## Equus caballus UBTF – Upstream binding transcription factor

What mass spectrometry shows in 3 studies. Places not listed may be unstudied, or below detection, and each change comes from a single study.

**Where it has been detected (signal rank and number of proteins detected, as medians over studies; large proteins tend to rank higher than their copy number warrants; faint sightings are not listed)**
- superficial digital flexor tendon	rank 1700 of 4600 (1 study)
- articular cartilage	rank 1500 of 3000 (1 study)
- common digital extensor tendon	rank 1900 of 3800 (1 study)
- deep digital flexor tendon	rank 1900 of 3900 (1 study)
- myofibroblasts	rank 2000 of 3200 (1 study)